## COA7 – Cytochrome c oxidase assembly factor 7 in Homo sapiens (entries 1 to 290 of 580)

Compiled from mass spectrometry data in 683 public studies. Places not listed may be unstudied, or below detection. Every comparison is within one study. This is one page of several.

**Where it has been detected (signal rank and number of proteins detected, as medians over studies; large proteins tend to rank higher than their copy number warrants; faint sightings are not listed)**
  BT40 cells: #670 of 4600 (1 study)
  1411H cells: #490 of 2100 (1 study)
  pluripotent stem cells: #830 of 5600 (1 study)
  ChiPS4 cells: #700 of 3900 (1 study)
  tumor pericytes: #990 of 5600 (1 study)
  RPMI-8226 cells: #940 of 4900 (3 studies, 720 to 1600)
  neurons: #1100 of 5800 (1 study)
  143B cells: #1000 of 4500 (1 study)
  K029A cells: #1300 of 6600 (1 study)
  SK-MEL-147 cells: #1400 of 8000 (1 study)
  SEM cells: #1500 of 8100 (1 study)
  RH36 cells: #1100 of 4300 (1 study)
  telencephalic organoids: #1300 of 5900 (1 study)
  HaCaT cells (Homo sapiens with Human alphaherpesvirus 1): #1300 of 5800 (1 study)
  prostate cancer cells: #1600 of 8400 (2 studies, 750 to 2400)
  KMS-34 cells: #1200 of 4700 (1 study)
  SF188 cells: #920 of 2800 (1 study)
  KYSE-270 cells: #1600 of 8300 (1 study)
  double-positive cells: #1400 of 5800 (1 study)
  BPH1 cells: #720 of 1600 (1 study)
  NT2-D1 cells: #1300 of 4800 (1 study)
  293T cells (Homo sapiens with Severe acute respiratory syndrome coronavirus 2): #1600 of 7600 (1 study)
  Ewing sarcoma cells: #1700 of 7300 (1 study)
  lung adenocarcinoma cells: #1700 of 7100 (2 studies, 790 to 2600)
  endometrium: #1200 of 4000 (1 study)
  SK-BR-3 cells: #1400 of 4500 (2 studies, 840 to 1900)
  pericytes (Homo sapiens with Severe acute respiratory syndrome coronavirus 2): #1600 of 6500 (1 study)
  colorectal tumor: #2100 of 10000 (1 study)
  pericytes (Homo sapiens with Human immunodeficiency virus 1 with Severe acute respiratory syndrome coronavirus 2): #1700 of 6500 (1 study)
  proximal tubular epithelial cells: #1700 of 6400 (1 study)
  U1 cells (Homo sapiens with Human immunodeficiency virus 1): #1700 of 6400 (1 study)
  N/TERT-1 keratinocytes: #1700 of 6900 (1 study)
  SNU-C5 cells (Homo sapiens with Escherichia coli): #2000 of 9100 (1 study)
  HEL cells: #1600 of 5500 (1 study)
  Huh7 cells (Homo sapiens with Severe acute respiratory syndrome coronavirus 2): #1600 of 5900 (2 studies, 1500 to 1800)
  GP2d cells: #1700 of 6200 (1 study)
  iPSC-derived macrophages: #2100 of 9100 (1 study)
  Flp-In 293 cells: #1900 of 7700 (1 study)
  A431 cells: #1900 of 8000 (2 studies, 1000 to 2900)
  HSC-6 cells: #1300 of 3200 (1 study)
  HUVEC-CS cells: #1700 of 5900 (1 study)
  THP-1 macrophages (Homo sapiens with Vaccinia virus): #1900 of 7200 (1 study)
  SW620 cells: #1800 of 6700 (4 studies, 1500 to 3200)
  BeWo b30 cells: #1400 of 4000 (1 study)
  BT-549 cells: #1900 of 7000 (3 studies, 1000 to 3000)
  BLM cells: #2000 of 7700 (1 study)
  motor cortex: #1300 of 3000 (1 study)
  LS180 cells: #2400 of 11000 (1 study)
  LNCaP cells: #1900 of 6300 (5 studies, 1200 to 3300)
  mammary epithelial and breast cancer cell lines: #1500 of 4300 (1 study)
  GSC456 glioblastoma stem cells: #2000 of 7000 (1 study)
  NCI-H1568 cells: #2000 of 7200 (1 study)
  OV231 cells: #2000 of 7200 (1 study)
  DAOY cells: #2000 of 7000 (1 study)
  SNU-C5 cells: #2100 of 8000 (1 study)
  IMR-32 cells: #1400 of 3200 (1 study)
  JHOC-5 cells: #2000 of 6900 (2 studies, 1800 to 2200)
  RC-K8 cells: #2200 of 7800 (1 study)
  SW48 cells: #1400 of 3400 (1 study)
  synovial fibroblasts: #1100 of 2200 (1 study)
  RMG-1 cells: #1200 of 2500 (1 study)
  T-ALL cells: #1700 of 4800 (2 studies, 1400 to 2000)
  293T cells: #1800 of 5400 (2 studies, 1600 to 2000)
  VL-17A cells: #2000 of 6100 (1 study)
  acute myeloid leukemia cells: #1600 of 4300 (1 study)
  22Rv1 cells: #1900 of 6000 (5 studies, 810 to 3100)
  lymphoma cell lines: #2400 of 9100 (1 study)
  OCI cells: #1400 of 2900 (1 study)
  Merkel cell carcinoma xenograft tumor (Homo sapiens with Mus musculus): #2600 of 11000 (1 study)
  PLB-985 cells: #2000 of 5900 (1 study)
  RD cells: #2300 of 7700 (2 studies, 1200 to 3300)
  stem cell-derived islets: #1800 of 4700 (1 study)
  HEK293T cells: #1900 of 5600 (36 studies, middle half 1400 to 2500)
  MCF10A cells: #2200 of 7200 (5 studies, 1100 to 3600)
  HEL92.1.7 cells: #2000 of 5800 (1 study)
  HEK293 cells: #2100 of 6600 (39 studies, middle half 1600 to 2600)
  gastric cancer cell lines: #2300 of 7500 (1 study)
  KG-1 cells: #2000 of 6000 (1 study)
  trophectoderm-like cells: #2400 of 8600 (1 study)
  mesenchymal stem cells: #2200 of 6900 (2 studies, 1900 to 2400)
  A2780 cells: #2100 of 6100 (4 studies, 1400 to 2300)
  KCNR cells: #2500 of 8700 (1 study)
  NCI-H1975 cells: #2400 of 7900 (1 study)
  HEK293 Flp-In cells: #2500 of 8400 (1 study)
  LM3 cells: #2000 of 5300 (1 study)
  RKO cells: #2200 of 6500 (6 studies, 1100 to 2900)
  Huh7 xenograft tumor (Homo sapiens with Mus musculus): #1800 of 4400 (1 study)
  KM12C cells: #2300 of 6800 (1 study)
  H9 embryonic stem cells: #1900 of 4600 (1 study)
  MO3.13 cells: #1400 of 2600 (2 studies, 940 to 1900)
  KM12SM cells: #2300 of 6700 (1 study)
  K562 cells: #2200 of 6000 (22 studies, middle half 1800 to 2600)
  U937 cells: #2000 of 5400 (6 studies, 760 to 2200)
  AC16 cells (Homo sapiens with Severe acute respiratory syndrome coronavirus 2): #1800 of 4400 (1 study)
  Ramos cells: #2300 of 6600 (3 studies, 2000 to 2900)
  pericytes: #2300 of 6500 (1 study)
  embryonic stem cells: #2400 of 7200 (5 studies, 2000 to 3200)
  T-REx-293 cells: #2700 of 8900 (1 study)
  LS174T cells: #1900 of 4700 (2 studies, 1500 to 2400)
  Caki-1 cells: #1600 of 3400 (1 study)
  HD-MB03 cells: #1900 of 4300 (2 studies, 1500 to 2200)
  low-grade serous ovarian carcinoma cell lines: #2100 of 5500 (1 study)
  endothelial colony forming cells: #2600 of 8300 (1 study)
  osteosarcoma cells: #2400 of 7100 (1 study)
  HCT-15 cells: #2200 of 5900 (2 studies, 910 to 3500)
  MD55A3 cells: #2500 of 7700 (1 study)
  SUM159PT cells: #2200 of 6000 (4 studies, 1700 to 3400)
  T47D cells: #2300 of 6400 (2 studies)
  HepG2 cells: #2400 of 6700 (17 studies, middle half 2200 to 2700)
  iPSC-derived dopaminergic neurons: #2700 of 8800 (1 study)
  induced pluripotent stem cells: #2600 of 7700 (14 studies, middle half 2200 to 3300)
  MEG-01 cells: #2500 of 7300 (2 studies)
  SU-DIPGXIII cells: #1500 of 2600 (1 study)
  A549 cells (Homo sapiens with Influenza A virus): #2800 of 8800 (2 studies, 2700 to 2800)
  THP-1 cells: #2300 of 5900 (12 studies, middle half 2100 to 2400)
  OCI-Ly1 cells: #2600 of 7900 (1 study)
  JJN-3 cells: #2700 of 8400 (1 study)
  Calu-3 cells: #2500 of 7400 (2 studies, 2500 to 2600)
  A431/CCKBR cells: #1800 of 3500 (1 study)
  UM-UC-3 cells: #2100 of 5200 (1 study)
  THP-1 macrophages: #2100 of 4900 (7 studies, 1000 to 3600)
  MDA-MB-468 cells: #2200 of 5600 (5 studies, 1800 to 3900)
  HFFF2 cells (Homo sapiens with Human betaherpesvirus 5): #2500 of 6800 (1 study)
  Huh7 cells (Homo sapiens with MERS coronavirus): #2500 of 6900 (1 study)
  PEO1 cells: #2400 of 6300 (1 study)
  UT-7 cells: #2300 of 5900 (1 study)
  Huh7 cells (Homo sapiens with SARS coronavirus): #2400 of 6500 (1 study)
  CCRF-CEM cells: #1800 of 3600 (1 study)
  H460 cells: #2100 of 4800 (2 studies, 1800 to 2400)
  H1299 cells: #2600 of 7300 (3 studies, 2100 to 2700)
  HFFF-TERT fibroblasts (Homo sapiens with Human betaherpesvirus 5): #2600 of 7000 (2 studies, 2500 to 2600)
  HEK293T cells (Homo sapiens with Severe acute respiratory syndrome coronavirus 2): #2200 of 5200 (1 study)
  Hep3B2.1-7 cells: #2500 of 6600 (1 study)
  giant cell tumor of bone cells: #2600 of 7000 (1 study)
  AC16 cells: #2500 of 6500 (2 studies, 2200 to 2700)
  fibroblasts (Homo sapiens with human cytomegalovirus): #2500 of 6600 (1 study)
  embryoid bodies: #2600 of 7200 (1 study)
  ovarian clear cell carcinoma cells: #2400 of 6100 (1 study)
  SET-2 cells: #2400 of 5900 (1 study)
  LS1034 cells: #2800 of 7900 (1 study)
  HL-60 cells: #2300 of 5400 (5 studies, 1200 to 2900)
  cervical squamous cell carcinoma cells: #2500 of 6300 (1 study)
  ECRF24 cells: #1800 of 3300 (1 study)
  OVCAR-8 cells: #2500 of 6300 (2 studies, 2300 to 2700)
  breast tumor: #2100 of 4400 (2 studies, 1300 to 2800)
  kidney cortex: #2500 of 6200 (1 study)
  prefrontal cortex: #2900 of 8500 (1 study)
  CD34+ hematopoietic stem/progenitor cells: #2600 of 7000 (1 study)
  Huh7 cells: #2700 of 7600 (7 studies, 1700 to 5600)
  fibroblasts (Homo sapiens with Human betaherpesvirus 5): #2600 of 6900 (1 study)
  WM239A cells: #2700 of 7200 (1 study)
  iPSC-derived cardiomyocytes: #2900 of 8500 (2 studies, 2500 to 3300)
  LNCaP AI cells: #2600 of 6700 (1 study)
  neural progenitor cells: #2700 of 7300 (3 studies, 2100 to 3800)
  HK-2 cells (Homo sapiens with Severe acute respiratory syndrome coronavirus 2): #2100 of 4300 (1 study)
  luminal progenitor cells: #2400 of 5800 (1 study)
  OCI-AML2 cells: #2300 of 5200 (2 studies, 2200 to 2400)
  SK-N-SH cells (Homo sapiens with Severe acute respiratory syndrome coronavirus 2): #2200 of 4600 (1 study)
  HAP1 cells: #2700 of 7000 (10 studies, middle half 2200 to 2900)
  P12-ICHIKAWA cells: #1900 of 3300 (1 study)
  Kasumi-1 cells: #2200 of 4500 (3 studies, 1500 to 2400)
  MM.1S cells: #2500 of 5900 (7 studies, 1700 to 2900)
  SW480 cells: #2800 of 7400 (6 studies, 1700 to 5100)
  leukemic stem/progenitor cells: #2900 of 7800 (1 study)
  SK-N-BE(2) cells: #2600 of 6600 (2 studies, 1900 to 3400)
  T24 cells: #2900 of 7700 (2 studies, 1600 to 4100)
  HPAF-II cells: #1900 of 3400 (2 studies, 1000 to 2800)
  KM12 cells: #2700 of 6700 (1 study)
  ME-1 cells: #2500 of 5800 (1 study)
  EBC-1 cells: #2300 of 5000 (2 studies, 1300 to 3300)
  OCI-AML3 cells: #2400 of 5100 (2 studies, 2200 to 2500)
  CHME3 cells: #2000 of 3800 (1 study)
  esophagus: #2600 of 5900 (2 studies, 2000 to 3100)
  PL45 cells: #1700 of 2500 (1 study)
  bone marrow plasma cells: #2300 of 4900 (2 studies, 2100 to 2600)
  stem cell-derived cerebral organoids: #2500 of 5600 (1 study)
  A549-ACE2 cells (Homo sapiens with Severe acute respiratory syndrome coronavirus 2): #2500 of 5700 (3 studies, 2200 to 3000)
  CuFi-5 cells: #2000 of 3700 (1 study)
  OVSAHO cells: #2400 of 5000 (1 study)
  N/TERT keratinocytes: #2300 of 4700 (1 study)
  PL-21 cells: #2600 of 5700 (1 study)
  MV4-11 cells: #2700 of 6300 (6 studies, 1800 to 4700)
  LPS141 cells: #2800 of 6600 (1 study)
  HSMM-C3 cells: #2200 of 4100 (1 study)
  valve interstitial cells: #3000 of 7600 (1 study)
  Mast97 cells: #3200 of 8700 (1 study)
  A375 cells: #2600 of 6000 (12 studies, middle half 2300 to 2900)
  OCI-AML5 cells: #2600 of 5900 (1 study)
  U2OS cells: #2700 of 6400 (13 studies, middle half 2100 to 3200)
  mobilized peripheral blood CD34+ cells: #3100 of 8300 (1 study)
  SK-N-BE(2)-C cells: #2400 of 4700 (1 study)
  IGROV1 cells: #2500 of 5200 (1 study)
  HCT116 cells: #2500 of 5400 (31 studies, middle half 2100 to 2900)
  bone marrow mesenchymal stem cells: #2900 of 7100 (1 study)
  SIG-M5 cells: #2600 of 5800 (1 study)
  skeletal muscle: #1900 of 3100 (2 studies, 1400 to 2500)
  AMO-1 cells: #2200 of 3900 (2 studies, 1100 to 3200)
  KG-1a cells: #2700 of 6000 (1 study)
  Calu-3 cells (Homo sapiens with Severe acute respiratory syndrome coronavirus 2): #3000 of 7400 (3 studies, 2100 to 3700)
  A549 cells: #2900 of 7100 (18 studies, middle half 2500 to 3700)
  NCI-H929 cells: #3200 of 8500 (1 study)
  hippocampal graft (Homo sapiens with Mus musculus): #3100 of 7600 (1 study)
  iPSC-derived neural cells: #3200 of 8300 (1 study)
  iPSC-derived midbrain dopaminergic neurons: #2900 of 6800 (2 studies, 2600 to 3200)
  A375R cells: #2700 of 5600 (1 study)
  MFM223 and MDA-MB-231 cells: #2900 of 6900 (1 study)
  A549-ACE2 cells: #2700 of 5700 (3 studies, 2200 to 3100)
  pheochromocytoma cells: #2100 of 3600 (1 study)
  dermal microvascular endothelial cells: #2900 of 6700 (2 studies, 2100 to 3700)
  Hs 578T cells: #2700 of 5800 (1 study)
  PC-3 cells: #3100 of 7500 (4 studies, 2900 to 3700)
  H4 cells: #2600 of 5100 (1 study)
  SKM-1 cells: #2800 of 6000 (1 study)
  iPSC-derived neurons: #3000 of 6600 (5 studies, 2900 to 4200)
  Jurkat cells: #3100 of 7500 (9 studies, middle half 2700 to 4200)
  NBL-S cells: #2300 of 3900 (1 study)
  DLD-1 cells: #2400 of 4200 (6 studies, 1500 to 3900)
  HT-1080 cells: #3300 of 8200 (3 studies, 3000 to 3300)
  monocyte-derived macrophages: #2800 of 5800 (5 studies, 1700 to 4000)
  iPSC-derived microglia: #3000 of 6700 (2 studies, 2200 to 3800)
  OV81.2 cells: #3100 of 7200 (1 study)
  ES-2 cells: #2600 of 4800 (1 study)
  A549-ACE2 cells (Homo sapiens with Severe acute respiratory syndrome-related coronavirus): #2800 of 5700 (1 study)
  DKFZ-BT40 cells: #2800 of 5600 (1 study)
  NB4 cells: #2600 of 4900 (2 studies, 2500 to 2600)
  DKFZ-BT66 cells: #2800 of 5700 (1 study)
  KARPAS-45 cells: #2200 of 3400 (1 study)
  T2 cells: #2600 of 4700 (1 study)
  MOLT-4 cells: #2700 of 5000 (1 study)
  HPAC cells: #3000 of 6100 (1 study)
  MDA-MB-231 cells: #2600 of 4900 (22 studies, middle half 1900 to 3100)
  iPSC-derived retinal pigment epithelium: #3300 of 7600 (1 study)
  MCF-7 cells: #3000 of 6400 (17 studies, middle half 2600 to 3300)
  iPSC-derived cardiomyocyte differentiation culture: #2500 of 4400 (1 study)
  heart: #2500 of 4400 (1 study)
  A-498 cells: #3300 of 7400 (1 study)
  LP-1 cells: #3400 of 8100 (1 study)
  MCF7 and T47D cells: #3300 of 7400 (1 study)
  aortic endothelial cells: #3600 of 8600 (1 study)
  peripheral blood AML blasts: #2900 of 5500 (1 study)
  colon cancer cells: #3000 of 6100 (1 study)
  QBI-293 cells: #3200 of 7000 (1 study)
  bladder cancer cell lines: #2700 of 4900 (1 study)
  HT-29 cells: #3400 of 7500 (5 studies, 1600 to 4400)
  renal proximal tubular epithelial cells (Homo sapiens with BK polyomavirus): #3400 of 7500 (1 study)
  HPNE cells: #2700 of 4900 (1 study)
  keratinocytes: #2500 of 4100 (2 studies, 2300 to 2700)
  AsPC-1 cells: #3200 of 6700 (1 study)
  ABC-1 cells: #2300 of 3300 (1 study)
  HFFF2 cells: #3200 of 6700 (1 study)
  Panc 10.05 cells: #2900 of 5500 (1 study)
  renal proximal tubular epithelial cells: #3400 of 7500 (1 study)
  PeTa cells: #2400 of 3700 (1 study)
  hTERT RPE-1 cells: #3500 of 7800 (2 studies, 3400 to 3500)
  melanoma: #3400 of 7400 (2 studies, 2400 to 4300)
  cardiac organoids: #2800 of 5200 (2 studies, 2700 to 3000)
  PSN1 cells: #3700 of 8900 (1 study)
  synovial membrane: #3300 of 7000 (1 study)
  CD4+ T cells: #3500 of 7700 (2 studies, 1600 to 5300)
  urothelial cells: #3400 of 7500 (1 study)
  HaCaT cells: #3600 of 8400 (3 studies, 1300 to 4000)
  MOLM-13 cells: #3000 of 5800 (3 studies, 2400 to 4400)
  microglia: #3300 of 7200 (1 study)
  urothelial cells (Homo sapiens with BK polyomavirus): #3400 of 7500 (1 study)
  ML-2 cells: #3000 of 5800 (1 study)
  OECM-1 cells: #3200 of 6700 (1 study)
  bone marrow stromal stem cells: #2400 of 3700 (1 study)
  H4 neuroglioma cells: #2300 of 3500 (1 study)
  NALM-6 cells: #3600 of 8100 (1 study)
  Mono-Mac-6 cells: #3100 of 6000 (1 study)
  epidermis of skin equivalent: #2400 of 3700 (1 study)
  LX-2 cells: #3400 of 7300 (2 studies, 3300 to 3500)
  Ishikawa cells: #2500 of 3900 (1 study)
  SiHa cells (Homo sapiens with Human papillomavirus type 16): #2500 of 3900 (1 study)
  MEL202 R625G-DEG cells: #3600 of 7900 (1 study)
  BT-474 cells: #3600 of 8000 (2 studies, 3500 to 3700)
  LOUCY cells: #2500 of 3600 (1 study)
  lung endothelial cells: #3800 of 8500 (1 study)
  imBMEP-A cells: #2400 of 3500 (1 study)
  RS4;11 cells: #3100 of 5800 (1 study)
  induced hepatocytes: #3100 of 5900 (1 study)
  BT-20 cells: #3700 of 8100 (1 study)
  foreskin fibroblasts: #3500 of 7200 (1 study)
  peripheral blood leukocytes: #2600 of 4100 (1 study)
  OVCAR-3 cells: #3800 of 8700 (2 studies, 3800 to 3900)
  hESC-derived organoids: #3500 of 7200 (1 study)
  brain endothelial cells: #3800 of 8500 (1 study)
  transplanted colon organoids: #2800 of 4700 (1 study)
  SH-SY5Y cells: #3600 of 7500 (10 studies, middle half 2900 to 4000)
  RCC4 cells: #3300 of 6300 (1 study)